Title: Candida albicans DNA-directed RNA polymerase I subunit (orf19.10125) [A0A1D8PS34]

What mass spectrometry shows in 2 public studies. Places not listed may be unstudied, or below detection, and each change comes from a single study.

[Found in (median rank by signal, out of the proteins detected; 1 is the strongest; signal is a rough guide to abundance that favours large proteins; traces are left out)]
cultured cells | #1400 of 3300 (1 study)
bone marrow-derived macrophages (Mus musculus with Candida albicans) | #4600 of 9300 (1 study)

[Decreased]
Candida albicans SC5314 cells | Lee medium vs YNB minimal medium | 2.3x (n=4)